Phosphatidylinositol 4-phosphate 3-kinase C2 domain-containing subunit alpha (Pik3c2a) in Mus musculus [Q61194]

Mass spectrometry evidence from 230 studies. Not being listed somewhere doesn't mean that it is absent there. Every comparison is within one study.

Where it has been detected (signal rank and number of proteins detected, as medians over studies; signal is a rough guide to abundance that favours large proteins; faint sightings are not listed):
Hepa 1-6 cells	#200 of 7800 (1 study)
MH22a cells	#640 of 6300 (1 study)
colon epithelium (Mus musculus with Citrobacter rodentium)	#1200 of 6300 (1 study)
liver sinusoidal endothelial cells	#1200 of 6500 (1 study)
mini-oocytes	#1200 of 6000 (1 study)
N9 microglia	#1300 of 6300 (1 study)
glomeruli	#1600 of 9700 (1 study)
spermatocytes	#1500 of 7000 (1 study)
cortical astrocytes	#1500 of 6500 (1 study)
Th17 cells	#1400 of 6000 (1 study)
adipose tissue	#1500 of 6500 (1 study)
lung fibroblasts	#1600 of 7100 (1 study)
podocytes	#1800 of 7400 (1 study)
pancreatic cancer cells	#1900 of 7100 (1 study)
embryo head	#1900 of 7400 (1 study)
forebrain	#2000 of 7600 (1 study)
fibroblasts	#1900 of 6400 (2 studies, 1600 to 2100)
colon epithelial cells	#1800 of 5800 (4 studies, 1000 to 2400)
synovial fluid	#1000 of 2000 (1 study)
liver endothelial cells	#1500 of 4100 (1 study)
bEnd.3 cells	#1800 of 5300 (2 studies, 1400 to 2200)
full-grown oocytes	#1600 of 4200 (1 study)
pericytes	#1800 of 5000 (1 study)
spinal cord macrophages	#2400 of 8400 (1 study)
Th2 cells	#2200 of 7200 (2 studies, 1500 to 2900)
hepatocytes	#2200 of 7100 (2 studies, 1600 to 2800)
B cells	#2300 of 7500 (1 study)
mammary tumor cells	#1400 of 2700 (1 study)
LM3 cells	#2100 of 5800 (1 study)
somites	#2400 of 7500 (1 study)
iKras PDAC cells	#2000 of 5100 (1 study)
B16-F10 cells	#2400 of 7400 (1 study)
anterior presomitic mesoderm	#2400 of 7500 (1 study)
mIMCD3 cells	#2100 of 5500 (1 study)
ML-1 cells	#2400 of 7000 (1 study)
posterior presomitic mesoderm	#2500 of 7400 (1 study)
kidney tubules	#2300 of 6100 (2 studies, 2100 to 2500)
tenocytes	#2300 of 6200 (1 study)
AML12 cells	#1900 of 4100 (3 studies, 1100 to 2300)
NSC-34 cells	#2500 of 6300 (1 study)
ileum	#2500 of 6100 (1 study)
proximal colon	#2500 of 5900 (1 study)
embryonic fibroblasts	#2600 of 6600 (16 studies, middle half 2200 to 3400)
pancreatic islets	#3000 of 8400 (3 studies, 2800 to 3300)
intestinal epithelial cells	#2800 of 7300 (1 study)
hepatoma cells	#3100 of 8600 (1 study)
oocytes	#2000 of 3700 (3 studies, 1700 to 2400)
bone marrow inflammatory monocytes	#2700 of 6700 (1 study)
glomerulus	#2700 of 6100 (3 studies, 2500 to 3400)
distal colon	#2700 of 6000 (1 study)
testis	#3000 of 7200 (5 studies, 1000 to 3600)
preosteoclasts	#2700 of 5600 (1 study)
embryo	#2700 of 5400 (2 studies, 2100 to 3300)
lung adenocarcinoma cells	#2700 of 5500 (1 study)
brown adipose tissue	#3000 of 6300 (2 studies, 2400 to 3500)
subcutaneous adipose tissue	#3500 of 8700 (1 study)
pluripotent stem cells	#3100 of 7000 (1 study)
T cells	#3200 of 7400 (1 study)
visceral adipose tissue	#3500 of 8700 (1 study)
lymph node T cells	#3200 of 7000 (1 study)
alveolar macrophages	#2400 of 4000 (1 study)
kidney	#2900 of 5900 (15 studies, middle half 2600 to 3400)
BV-2 cells	#3200 of 7100 (2 studies, 1300 to 5100)
brain	#3400 of 7600 (5 studies, 1300 to 3800)
hippocampus	#2500 of 4200 (6 studies, 1800 to 3900)
liver	#3000 of 6000 (31 studies, middle half 2400 to 3800)
round spermatids	#3100 of 6100 (2 studies, 2600 to 3600)
gastric epithelial cells	#2600 of 4400 (1 study)
spermatogonia	#3400 of 7300 (1 study)
intestinal organoids	#2700 of 4600 (1 study)
kidney glomerulus	#3800 of 8800 (1 study)
colon	#3800 of 8800 (3 studies, 850 to 4300)
bone marrow-derived macrophages	#3300 of 6400 (4 studies, 930 to 4000)
cortical GFP-negative cells	#2900 of 4700 (1 study)
brain endothelial cells	#3100 of 5500 (3 studies, 2000 to 4300)
CD4+ T cells	#3600 of 7200 (2 studies, 2600 to 4600)
dorsal root ganglion	#4000 of 8800 (2 studies, 2000 to 6000)
blastocyst	#3100 of 5200 (2 studies, 2200 to 4000)
MIN6 cells	#4000 of 8300 (1 study)
muscle stem cells	#3600 of 6900 (1 study)
C2C12 cells	#3700 of 7200 (1 study)
forearm bone	#3500 of 6400 (1 study)
pancreatic cancer organoids	#3100 of 5100 (1 study)
MutuDC cells	#3600 of 6400 (1 study)
NIH-3T3 cells	#3400 of 5800 (4 studies, 420 to 3600)
small cell lung cancer cells	#3400 of 5700 (1 study)
head	#3500 of 5800 (1 study)
lung	#3600 of 6300 (11 studies, middle half 2800 to 4000)
spleen	#3600 of 6100 (3 studies, 3400 to 5000)
small intestine	#3800 of 6900 (1 study)
embryonic stem cells	#3900 of 7200 (5 studies, 1500 to 4100)
macrophages	#3500 of 5500 (2 studies, 3000 to 3900)
striatum	#4400 of 8300 (2 studies, 4100 to 4600)
J774A.1 cells	#3700 of 5900 (1 study)
intestine	#4300 of 7600 (3 studies, 2400 to 5600)
cerebral cortex	#4300 of 7700 (2 studies, 4100 to 4500)
gastruloids	#3700 of 5500 (1 study)
pancreas	#4300 of 7400 (2 studies, 4200 to 4400)
diaphragm	#3900 of 6100 (1 study)
stomach	#4400 of 7700 (3 studies, 4000 to 5600)
splenic red pulp macrophages	#4100 of 6400 (1 study)
activated B cells	#4500 of 7800 (2 studies, 4200 to 4800)
hypothalamus	#4000 of 6000 (1 study)
femur	#4200 of 6200 (1 study)
CD8+ T cells	#4400 of 6900 (5 studies, 1800 to 5400)
thoracic aorta	#4800 of 7900 (1 study)
gonadal white adipocytes	#4700 of 7600 (1 study)
Neuro-2a cells	#4700 of 7200 (2 studies, 4500 to 4800)
cortical neurons	#5100 of 8600 (1 study)
IMG microglial cells	#5000 of 7700 (2 studies, 4700 to 5300)
cultured microglia	#4800 of 7000 (1 study)
thalamus	#5400 of 8800 (1 study)
large intestine	#5100 of 7300 (1 study)
blood progenitor cells	#5600 of 8300 (1 study)

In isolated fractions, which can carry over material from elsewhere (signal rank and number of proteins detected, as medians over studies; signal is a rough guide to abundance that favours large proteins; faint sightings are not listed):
brain endothelial cells, extracellular vesicles	#220 of 4900 (1 study)
brain and spinal cord, myelin	#560 of 4400 (1 study)
leptotene/zygotene spermatocytes, chromatin	#450 of 1700 (1 study)
small intestinal epithelial cells, membranes	#1000 of 6400 (1 study)
J774 macrophages, light membranes	#840 of 3100 (1 study)

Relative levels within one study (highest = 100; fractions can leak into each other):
kidney 100, liver 86, brain 47
kidney 100, liver 77, brain 56
dorsal root ganglion 100, dorsal spinal cord 51, paw skin 20, sciatic nerve 12
fractions of neural stem cells: nucleus 100, whole 68, cytosol 44

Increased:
activated vs naive, in primary B cells from mouse lymph nodes: 1.5× (n=3)
TLR9 ligand added vs none, in wild-type B cells stimulated with anti-IgM and anti-CD40, in splenic CD23+ B cells from mice, purified and stimulated in vitro: 2.7× (n=4)
TLR9 ligand added vs none, in Rock1 knockout B cells stimulated with anti-IgM and anti-CD40, in splenic CD23+ B cells from mice, purified and stimulated in vitro: 2.6× (n=4)
24 h starvation vs untreated, in cultured Kras-driven mouse cancer cells (PMXS vector control line): 1.3× (n=3)
wild-type C. rodentium-attached cells (6 dpi) vs uninfected, in EpCAM+ colonic epithelial cells sorted from distal colon of C57BL/6 mice: 1.4× (n=3)
CRM12 C. rodentium-attached cells (6 dpi) vs uninfected, in EpCAM+ colonic epithelial cells sorted from distal colon of C57BL/6 mice: 1.5× (n=3)
medium from Atg7 knockout adipocytes vs medium from wild type adipocytes, both on high-fat diet, in medium conditioned for 24 h by gonadal white adipose tissue adipocytes from high-fat-diet-fed mice: 1.7× (n=4)
IMT vs vehicle, both on a high-fat diet, in ultrapure mitochondria isolated from liver of adult male C57BL/6N mice on a high-fat diet: 1.8× (n=3)
IL-4 vs untreated, in cultured primary mouse mast cells: 1.8× (n=4)
IgE and IL-4 vs untreated, in cultured primary mouse mast cells: 1.6× (n=4)
IL-4 and IL-33 vs untreated, in cultured primary mouse mast cells: 2.1× (n=4)
IgE, IL-4 and IL-33 vs untreated, in cultured primary mouse mast cells: 1.8× (n=4)
4F mini-oocytes (day 21) vs in vivo fully grown oocytes, in oocyte-like cells (mini-oocytes) induced in culture from mouse embryonic stem cells vs fully grown oocytes collected from ovaries of mice: 1.9× (n=3)
valinomycin vs vehicle, in mouse NIH-3T3 fibroblasts: 2× (n=3)
24 h 2D culture of primary hepatocytes vs whole liver, in primary hepatocytes isolated from liver of adult male C57BL/6NTac mice and 2D-cultured vs liver of adult male C57BL/6NTac mice: 1.6× (n=8)
IFN-γ and LPS (24 h) vs untreated, in mouse RAW264.7 macrophage cell line: 2.4× (n=3, technical repeats)
Pkp2 conditional knockout vs control, in right ventricle of mice: 1.3× (n=5)
zygotene vs leptotene spermatocytes, in sorted male germ cells from mouse testis: 2.3× (n=3)
4 weeks vs 1 week of age, in spleen of C57BL/6J mice: 1.7× (n=10)
Mov10l1 conditional knockout vs littermate control, in testes of adult mice: 1.7× (n=5)

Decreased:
L-carnitine vs none, both under mTOR inhibitor for 2 days, in single pre-implantation mouse embryos: 2× (n=5)
FOXO inhibitor vs none, both under mTOR inhibitor for 2 days, in single pre-implantation mouse embryos: 1.9× (n=5)
FOXO inhibitor vs none, both under mTOR inhibitor for 5 days, in single pre-implantation mouse embryos: 1.7× (n=4)
Dot1l knockout vs wild type, in mouse CD8 T cells activated and expanded in culture for 8 days: 1.7× (n=4)
6-AN/Cys@ZIF-8 (24 h) vs untreated, in mouse Hepa1-6 hepatoma cells: 1.5× (n=4)
postnatal day 15 vs day 10, in oocytes isolated from mouse ovaries: 1.6× (n=6)
beta-cell Vps41 knockout vs floxed control, in pancreatic islets of female mice: 1.7× (n=3)
early pachytene vs zygotene spermatocytes, in sorted male germ cells from mouse testis: 1.7× (n=3)

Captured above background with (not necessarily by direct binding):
astrocyte TurboID endfoot pull-down vs tdTomato control pull-down, both PBS-injected, in streptavidin pull-downs of biotinylated proteins from isolated cortical blood vessels of adult mice with astrocyte-specific AAV expression: 5.8× (n=3)
astrocyte TurboID endfoot pull-down vs tdTomato control pull-down, both LPS-injected, in streptavidin pull-downs of biotinylated proteins from isolated cortical blood vessels of adult mice with astrocyte-specific AAV expression: 9.8× (n=3)
AP-2 alpha immunoprecipitation vs control IgG immunoprecipitation, in anti-AP-2 alpha and control IgG immunoprecipitates from cerebellum of 8-week-old wild-type mice: quantified only in AP-2 alpha IP (n=4)

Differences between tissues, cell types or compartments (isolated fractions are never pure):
MoVes vs large EVs, in extracellular vesicles from mouse 4T1 breast cancer cells: 4.2× lower (n=3)
dorsal spinal cord vs dorsal root ganglia, in Mus musculus: 1.9× lower (n=6)
kidney vs brain, in Mus musculus: 2.1× higher (n=2)
kidney vs brain, in Mus musculus: 1.8× higher (n=2)
kidney vs liver, ZT10, in Mus musculus nuclear extract: 1.8× higher (n=3)
liver vs brain, in Mus musculus: 1.8× higher (n=2)
liver vs brain, in Mus musculus: 1.4× higher (n=2)
nucleus vs cytosol, in mouse neural stem cells: 2.3× higher (n=4)

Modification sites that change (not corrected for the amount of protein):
S1553 phosphorylation (Q61194): 4OHT induction of cRAF-ErT2 (2 h) vs non-induced, both with DMSO, in Erk1-knockout, Erk2-null mouse embryonic stem cells expressing analogue-sensitive Erk2 Q103A and inducible cRAF-ErT2: 5.4× higher (n=3)
S1553 phosphorylation (Q61194): 1-NM-PP1 vs DMSO pretreatment, both with 4OHT induction, in Erk1-knockout, Erk2-null mouse embryonic stem cells expressing analogue-sensitive Erk2 Q103A and inducible cRAF-ErT2: 2× lower (n=3)
S1553 phosphorylation (Q61194): Fgfr2 lacking exon 18 overexpression vs GFP, in mouse NMuMG mammary epithelial cells stably expressing the indicated construct: 2.3× higher (n=4)
S1553 phosphorylation (Q61194): Fgfr2 lacking exon 18 vs full-length Fgfr2, in mouse NMuMG mammary epithelial cells stably expressing the indicated construct: 2.3× higher (n=4)
S261 phosphorylation (Q61194): insulin stimulation vs no insulin, both untreated, in 3T3-L1 adipocytes differentiated in culture from fibroblasts: quantified only in control insulin (n=4)
S261 phosphorylation (Q61194): insulin (100 nM, 10 min) vs no insulin, in control cells, in mouse 3T3-L1 adipocytes differentiated in culture: 3.3× higher (n=6)
S261 phosphorylation (Q61194): insulin (100 nM, 10 min) vs no insulin, in dexamethasone-treated cells, in mouse 3T3-L1 adipocytes differentiated in culture: 4.3× higher (n=4)
S261 phosphorylation (Q61194): insulin (100 nM, 10 min) vs no insulin, in MPQ-treated cells, in mouse 3T3-L1 adipocytes differentiated in culture: 4.3× higher (n=4)
S261 phosphorylation (Q61194): insulin (100 nM, 10 min) vs no insulin, in antimycin A-treated cells, in mouse 3T3-L1 adipocytes differentiated in culture: 2.4× higher (n=4); this study has 4 more such comparisons
S261 phosphorylation (Q61194): Ybx1 shRNA knockdown vs non-targeting shRNA, in mouse Ba/F3 pro-B cells expressing JAK2 V617F: 2.4× lower (n=4)
S261 phosphorylation (Q61194): HBSS starvation (1 h) vs fed DMEM, in ULK1-re-expressing cells, in ULK1/ULK2 double knockout mouse embryonic fibroblasts: 1.9× lower (n=5)
S261 phosphorylation (Q61194): pilocarpine-induced status epilepticus vs mock treatment, both 24 h after, diazepam given to both, in hippocampus of adult male C57BL/6N mice: 1.4× higher (n=4)
S261 phosphorylation (Q61194): BVD-523 vs no inhibitor, wild-type Erk1, day 3, in mouse NIH3T3 cell clones stably expressing human Erk1: 3.3× lower (n=3)
S261 phosphorylation (Q61194): BVD-523 vs no inhibitor, Erk1 R84S, day 3, in mouse NIH3T3 cell clones stably expressing human Erk1: 2.3× lower (n=3)
Y1595 phosphotyrosine (Q61194): Fgfr2 lacking exon 18 vs full-length Fgfr2, in mouse NMuMG mammary epithelial cells stably expressing the indicated construct: 1.7× higher (n=3)
Y542 phosphotyrosine (Q61194): Fgfr2 lacking exon 18 vs full-length Fgfr2, in mouse NMuMG mammary epithelial cells stably expressing the indicated construct: 4.5× higher (n=3)